== surA – Chaperone SurA in Pseudomonas aeruginosa ==

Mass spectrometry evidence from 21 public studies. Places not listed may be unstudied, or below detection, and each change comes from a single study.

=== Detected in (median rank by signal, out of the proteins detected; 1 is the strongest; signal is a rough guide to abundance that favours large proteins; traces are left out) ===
  cultured cells; no. 350 of 2800 (15 studies, middle half 280 to 430)
  cultured cells (Pseudomonas aeruginosa with Pseudomonas phage WCHPA-P1); no. 520 of 3400 (1 study)
  cultured cells (Pseudomonas aeruginosa with Pseudomonas phage phiKZ); no. 540 of 3000 (2 studies, 320 to 760)
  intracellular in epithelial cells (Pseudomonas aeruginosa with Homo sapiens); no. 680 of 4200 (1 study)

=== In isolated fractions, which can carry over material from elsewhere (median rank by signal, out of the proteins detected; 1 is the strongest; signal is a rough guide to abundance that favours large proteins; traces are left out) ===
  cultured cells, cell surface; no. 34 of 930 (1 study)
  cultured cells, extracellular vesicles; no. 170 of 1200 (1 study)
  cultured cells, soluble fraction; no. 260 of 2200 (1 study)
  cultured cells, culture medium; no. 120 of 440 (1 study)

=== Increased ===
  Pseudomonas aeruginosa clinical isolate LESB58 grown in cation-adjusted Mueller-Hinton broth | hydrogen peroxide (2 h) vs untreated 2 h control | 1.5× (n=4)

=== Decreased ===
  Pseudomonas aeruginosa clinical isolate LESB58 grown in cation-adjusted Mueller-Hinton broth | aztreonam (4 h) vs untreated 4 h control | 1.9× (n=4)
  Pseudomonas aeruginosa clinical isolate LESB58 grown in cation-adjusted Mueller-Hinton broth | carbenicillin (4 h) vs untreated 4 h control | 2.1× (n=4)
  Pseudomonas aeruginosa clinical isolate LESB58 grown in cation-adjusted Mueller-Hinton broth | piperacillin (4 h) vs untreated 4 h control | 2.3× (n=4)
  Pseudomonas aeruginosa cultured in LB medium to early stationary phase | oxaborole-resistant mutant 11 vs wild type | 1.6× (n=4)